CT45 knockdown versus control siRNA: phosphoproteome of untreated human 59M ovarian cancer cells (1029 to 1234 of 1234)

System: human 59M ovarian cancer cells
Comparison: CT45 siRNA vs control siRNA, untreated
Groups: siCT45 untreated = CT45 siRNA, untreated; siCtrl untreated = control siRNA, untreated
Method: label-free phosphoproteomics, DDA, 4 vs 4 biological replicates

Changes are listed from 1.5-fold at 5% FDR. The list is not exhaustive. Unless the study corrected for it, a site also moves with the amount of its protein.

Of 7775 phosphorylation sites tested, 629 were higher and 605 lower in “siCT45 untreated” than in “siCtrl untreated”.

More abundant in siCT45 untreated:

| gene name | site | accession | factor | replicates agreeing |
| --- | --- | --- | --- | --- |
| SRRM2 | S2044 and/or S2046 | Q9UQ35 | 1.7x | 4/4 |
| AFDN | S564 | P55196 | 1.7x | 3/3 |
| H1-5 | T11 | P16401 | 1.7x | 4/4 |
| RFC1 | S71 | P35251 | 1.7x | 4/4 |
| RFC1 | S69 | P35251 | 1.7x | 4/4 |
| TP53BP1 | S1678 | Q12888 | 1.7x | 4/4 |
| GAPDH | T184 | P04406 | 1.7x | 4/4 |
| IGF2BP2 | S162 | Q9Y6M1 | 1.7x | 4/4 |
| ZC3H18 | S532 | Q86VM9 | 1.7x | 4/4 |
| DDX20 | S672 | Q9UHI6 | 1.7x | 4/4 |
| SRRM2 | S2694 | Q9UQ35 | 1.7x | 4/4 |
| TNS1 | S1497 | Q9HBL0 | 1.7x | 4/4 |
| ADD1 | S355 | P35611 | 1.7x | 4/4 |
| PPP4R4 | S775 | Q6NUP7 | 1.7x | 4/4 |
| SRP72 | S621 | O76094 | 1.7x | 4/4 |
| DPYSL3 | T514 | Q14195 | 1.7x | 4/4 |
| SCARF2 | S687 | Q96GP6 | 1.7x | 4/4 |
| PPP6R3 | S524 | Q5H9R7 | 1.7x | 4/4 |
| ANLN | S182 and/or T194 | Q9NQW6 | 1.7x | 4/4 |
| GNL1 | S36 | P36915 | 1.7x | 4/4 |
| DPYSL3 | S522 | Q14195 | 1.7x | 4/4 |
| CARD9 | S498 | Q9H257 | 1.7x | 3/3 |
| DCP1A | S522 | Q9NPI6 | 1.7x | 4/4 |
| CD2AP | T551 | Q9Y5K6 | 1.7x | 4/4 |
| SIPA1L3 | S1550 | O60292 | 1.7x | 4/4 |
| DAPK3 | S311 and/or S312 | O43293 | 1.6x | 4/4 |
| GPATCH2 | T50 and/or S54 | Q9NW75 | 1.6x | 4/4 |
| CDK13 | S325 | Q14004 | 1.6x | 4/4 |
| MARCKS | S128 | P29966 | 1.6x | 4/4 |
| SRRM1 | S452 | Q8IYB3 | 1.6x | 4/4 |
| ZYX | S288 | Q15942 | 1.6x | 4/4 |
| SPAG9 | S329 | O60271 | 1.6x | 4/4 |
| MPRIP | S224 | Q6WCQ1 | 1.6x | 4/4 |
| SRRM2 | S250 | Q9UQ35 | 1.6x | 4/4 |
| SUV39H2 | S381 and/or S384 | Q9H5I1 | 1.6x | 4/4 |
| WWTR1 | S105 | Q9GZV5 | 1.6x | 4/4 |
| LYN | S11 | P07948 | 1.6x | 4/4 |
| H2AX | T137 | P16104 | 1.6x | 4/4 |
| SLC16A1 | S461 | P53985 | 1.6x | 4/4 |
| AFDN | S1782 | P55196 | 1.6x | 4/4 |
| TERF1 | S7 | P54274 | 1.6x | 4/4 |
| ARHGAP17 | T757 | Q68EM7 | 1.6x | 4/4 |
| SCAF11 | S830 and/or S832 | Q99590 | 1.6x | 4/4 |
| CADPS2 | S56 | Q86UW7 | 1.6x | 4/4 |
| CADPS2 | S58 | Q86UW7 | 1.6x | 4/4 |
| DNM1 | S774 | Q05193 | 1.6x | 4/4 |
| SRRM2 | S353 | Q9UQ35 | 1.6x | 4/4 |
| TCOF1 | T1358 | Q13428 | 1.6x | 4/4 |
| ANKRD17 | S1696 | O75179 | 1.6x | 4/4 |
| VIM | S26 | P08670 | 1.6x | 4/4 |
| DGCR8 | S373 | Q8WYQ5 | 1.6x | 4/4 |
| PTPN14 | S594 | Q15678 | 1.6x | 4/4 |
| C2CD2L | T672 | O14523 | 1.6x | 4/4 |
| SORBS2 | S298 | O94875 | 1.6x | 4/4 |
| LUZP1 | S233 | Q86V48 | 1.6x | 4/4 |
| LMNA | T19 | P02545 | 1.6x | 4/4 |
| MAP3K7 | S454 | O43318 | 1.6x | 3/3 |
| SRRM2 | S351 | Q9UQ35 | 1.6x | 4/4 |
| ZFC3H1 | S949 | O60293 | 1.6x | 4/4 |
| DDX20 | S678 | Q9UHI6 | 1.6x | 4/4 |
| ATG9A | S654 | Q7Z3C6 | 1.6x | 4/4 |
| VAMP4 | S20 | O75379 | 1.6x | 4/4 |
| VAMP4 | S17 | O75379 | 1.6x | 4/4 |
| LIMCH1 | T215 | Q9UPQ0 | 1.6x | 3/3 |
| SRRM2 | S295 and/or S297 | Q9UQ35 | 1.6x | 4/4 |
| DKC1 | S451 | O60832 | 1.6x | 4/4 |
| USP20 | T377 | Q9Y2K6 | 1.6x | 4/4 |
| DKC1 | S453 | O60832 | 1.6x | 4/4 |
| TRA2B | S16 | P62995 | 1.6x | 4/4 |
| SRRM2 | S248 | Q9UQ35 | 1.6x | 4/4 |
| KANSL3 | S540 | Q9P2N6 | 1.6x | 4/4 |
| LARP7 | S258 | Q4G0J3 | 1.6x | 4/4 |
| ANAPC1 | S355 and/or S362 | Q9H1A4 | 1.6x | 4/4 |
| SRRM2 | S1103 | Q9UQ35 | 1.6x | 4/4 |
| DPYSL2 | T514 | Q16555 | 1.6x | 4/4 |
| SRRM2 | S1842 and/or T1844 | Q9UQ35 | 1.6x | 4/4 |
| RANBP2/RGPD4/RGPD5 | S2462 | P49792 | 1.6x | 4/4 |
| BCLAF3 | S15 and/or S17 | A2AJT9 | 1.6x | 4/4 |
| CDK13 | S437 and/or S439 | Q14004 | 1.6x | 4/4 |
| MEX3C | S537 and/or T541 and/or S545 | Q5U5Q3 | 1.6x | 4/4 |
| NUCKS1 | S204 | Q9H1E3 | 1.6x | 4/4 |
| CTR9 | S941 and/or S943 | Q6PD62 | 1.6x | 4/4 |
| PI4K2A | S468 | Q9BTU6 | 1.6x | 4/4 |
| CMTR1 | S63 | Q8N1G2 | 1.6x | 4/4 |
| AKAP12 | S698 | Q02952 | 1.5x | 4/4 |
| CHAF1A | S775 | Q13111 | 1.5x | 4/4 |
| SRRM2 | S857 | Q9UQ35 | 1.5x | 4/4 |
| SRRM2 | S1972 and/or S1975 | Q9UQ35 | 1.5x | 4/4 |
| SPECC1 | S131 | Q5M775 | 1.5x | 4/4 |
| DKC1 | S455 | O60832 | 1.5x | 4/4 |
| RSL1D1 | T423 | O76021 | 1.5x | 4/4 |
| CASKIN2 | S725 | Q8WXE0 | 1.5x | 4/4 |
| CTNNA1 | T658 | P35221 | 1.5x | 4/4 |
| CAP2 | S305 | P40123 | 1.5x | 4/4 |
| POM121C | S328 | A8CG34 | 1.5x | 4/4 |
| LIMCH1 | S217 | Q9UPQ0 | 1.5x | 3/3 |
| ARHGAP12 | S213 | Q8IWW6 | 1.5x | 4/4 |
| GTF2F1 | S442 | P35269 | 1.5x | 4/4 |
| CBX5 | S92 | P45973 | 1.5x | 3/3 |
| AHNAK | S5851 | Q09666 | 1.5x | 4/4 |
| USP48 | S886 | Q86UV5 | 1.5x | 3/3 |
| EPB41 | S188 and/or S191 | P11171 | 1.5x | 4/4 |
| NAV3 | S275 | Q8IVL0 | 1.5x | 4/4 |
| SMARCC2 | S302 | Q8TAQ2 | 1.5x | 4/4 |
| DCP1A | S523 | Q9NPI6 | 1.5x | 4/4 |
| TRIP10 | S299 | Q15642 | 1.5x | 4/4 |
| SVIL | S238 | O95425 | 1.5x | 4/4 |
| TNS1 | S1485 | Q9HBL0 | 1.5x | 4/4 |
| SMARCC2 | S304 | Q8TAQ2 | 1.5x | 4/4 |
| LEO1 | S277 and/or S279 | Q8WVC0 | 1.5x | 4/4 |
| IRF2BPL | S659 | Q9H1B7 | 1.5x | 4/4 |
| MAP1B | S1782 | P46821 | 1.5x | 4/4 |
| C2CD5 | S659 | Q86YS7 | 1.5x | 4/4 |
| MAPT | S717 | P10636 | 1.5x | 4/4 |
| MARCKS | S135 | P29966 | 1.5x | 4/4 |

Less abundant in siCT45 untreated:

| symbol | residue | accession | factor | replicates agreeing |
| --- | --- | --- | --- | --- |
| SPAG1 | S423 | Q07617 | 1.6x | 4/4 |
| DBN1 | S274 | Q16643 | 1.6x | 3/3 |
| PXN | S303 | P49023 | 1.6x | 4/4 |
| RASAL2 | S758 | Q9UJF2 | 1.6x | 3/3 |
| ARHGEF17 | S420 | Q96PE2 | 1.6x | 3/3 |
| ARHGEF7 | S518 | Q14155 | 1.6x | 4/4 |
| PARD3 | S852 | Q8TEW0 | 1.6x | 4/4 |
| PLEKHA5 | S568 | Q9HAU0 | 1.6x | 4/4 |
| KRT8 | S15 | P05787 | 1.6x | 3/3 |
| LHX1 | S162 | P48742 | 1.6x | 4/4 |
| TJP2 | S966 | Q9UDY2 | 1.6x | 4/4 |
| RPS6KC1 | S589 | Q96S38 | 1.6x | 4/4 |
| PCNX3 | S287 | Q9H6A9 | 1.6x | 4/4 |
| MEF2D | S251 | Q14814 | 1.6x | 4/4 |
| VIM | T426 | P08670 | 1.6x | 4/4 |
| RBM5 | S621 | P52756 | 1.6x | 3/3 |
| RGS14 | S288 | O43566 | 1.6x | 4/4 |
| LPXN | S19 | O60711 | 1.6x | 4/4 |
| DYNC1I2 | S51 | Q13409 | 1.6x | 3/3 |
| CDH6 | S786 | P55285 | 1.6x | 4/4 |
| WRNIP1 | S65 | Q96S55 | 1.6x | 4/4 |
| ARHGEF11 | S271 | O15085 | 1.6x | 4/4 |
| DNAJC5 | S12 | Q9H3Z4 | 1.6x | 4/4 |
| RSF1 | T1305 | Q96T23 | 1.6x | 4/4 |
| RBBP6 | S1695 and/or S1699 | Q7Z6E9 | 1.6x | 4/4 |
| NOL8 | S660 | Q76FK4 | 1.6x | 3/3 |
| KRIT1 | S22 | O00522 | 1.6x | 4/4 |
| ACIN1 | S1004 | Q9UKV3 | 1.6x | 2/2 |
| BOD1L1 | S3029 | Q8NFC6 | 1.6x | 4/4 |
| AHNAK2 | S294 | Q8IVF2 | 1.6x | 4/4 |
| CCDC8 | S142 and/or S146 | Q9H0W5 | 1.6x | 4/4 |
| FLCN | S62 | Q8NFG4 | 1.6x | 4/4 |
| DCDC2 | S438 | Q9UHG0 | 1.6x | 4/4 |
| KIF13A | S1287 | Q9H1H9 | 1.6x | 3/3 |
| SFSWAP | S604 | Q12872 | 1.6x | 4/4 |
| HMGN1 | S89 | P05114 | 1.6x | 4/4 |
| CEP170B | S360 | Q9Y4F5 | 1.6x | 4/4 |
| MAP3K2 | S239 | Q9Y2U5 | 1.6x | 4/4 |
| EMSY | S209 | Q7Z589 | 1.6x | 4/4 |
| HMGN3 | S93 | Q15651 | 1.6x | 4/4 |
| HNRNPA1 | S364 | P09651 | 1.6x | 4/4 |
| USP4 | S244 | Q13107 | 1.6x | 4/4 |
| FXR2 | S453 | P51116 | 1.6x | 3/3 |
| SPEG | S2393 | Q15772 | 1.6x | 4/4 |
| VPS13D | T1761 and/or S1765 | Q5THJ4 | 1.6x | 3/3 |
| RBM10 | S788 | A0A0A0MR66 | 1.6x | 4/4 |
| ZNF318 | S464 | Q5VUA4 | 1.6x | 4/4 |
| LEO1 | S162 | Q8WVC0 | 1.6x | 4/4 |
| RERE | S656 | Q9P2R6 | 1.6x | 4/4 |
| ADD2 | S592 | P35612 | 1.6x | 4/4 |
| STK10 | S438 | O94804 | 1.6x | 4/4 |
| ACLY | S481 | P53396 | 1.6x | 4/4 |
| MTFR1L | S103 | Q9H019 | 1.6x | 4/4 |
| CDC42EP4 | S64 | Q9H3Q1 | 1.6x | 4/4 |
| BAZ1B | S1468 | Q9UIG0 | 1.6x | 4/4 |
| CDK12 | S681 | Q9NYV4 | 1.6x | 4/4 |
| PPP4R2 | S226 | Q9NY27 | 1.6x | 4/4 |
| AAK1 | T606 | Q2M2I8 | 1.6x | 4/4 |
| TLN2 | T1843 | Q9Y4G6 | 1.6x | 4/4 |
| CDK12 | S685 | Q9NYV4 | 1.6x | 4/4 |
| OXSR1 | S324 and/or S325 | O95747 | 1.5x | 4/4 |
| GSK3B | S9 | P49841 | 1.5x | 4/4 |
| USP36 | S742 | Q9P275 | 1.5x | 3/3 |
| IRS1 | S1101 | P35568 | 1.5x | 3/3 |
| FOXK1 | S101 | P85037 | 1.5x | 4/4 |
| JMJD1C | S501 and/or T505 | Q15652 | 1.5x | 4/4 |
| TLE1 | S286 | Q04724 | 1.5x | 4/4 |
| DOCK5 | S1766 | Q9H7D0 | 1.5x | 4/4 |
| LARP4B | S601 | Q92615 | 1.5x | 4/4 |
| OGFR | S484 | Q9NZT2 | 1.5x | 3/3 |
| RIPOR1 | S732 | Q6ZS17 | 1.5x | 4/4 |
| SNTB2 | S95 | Q13425 | 1.5x | 4/4 |
| ARHGEF11 | S251 | O15085 | 1.5x | 4/4 |
| SNRNP70 | S226 | P08621 | 1.5x | 4/4 |
| NSUN2 | S456 | Q08J23 | 1.5x | 4/4 |
| PPP1R14A | S134 | Q96A00 | 1.5x | 4/4 |
| RBM25 | S583 | P49756 | 1.5x | 4/4 |
| EEF1B2 | S95 | P24534 | 1.5x | 4/4 |
| MED1 | S1401 | Q15648 | 1.5x | 4/4 |
| HDLBP | S31 | Q00341 | 1.5x | 3/3 |
| TFPI2 | S168 | P48307 | 1.5x | 4/4 |
| TP53BP2 | S480 | Q13625 | 1.5x | 4/4 |
| SRRM1 | S260 | Q8IYB3 | 1.5x | 4/4 |
| RPS3A | S263 | P61247 | 1.5x | 4/4 |
| KRI1 | S136 | Q8N9T8 | 1.5x | 4/4 |
| MTDH | S426 | Q86UE4 | 1.5x | 4/4 |
| STX4 | S117 | Q12846 | 1.5x | 4/4 |
| ASAP1 | S738 | Q9ULH1 | 1.5x | 4/4 |
| PRCC | S267 | Q92733 | 1.5x | 4/4 |
| LAS1L | S238 | Q9Y4W2 | 1.5x | 4/4 |
| TNKS1BP1 | S1138 | Q9C0C2 | 1.5x | 4/4 |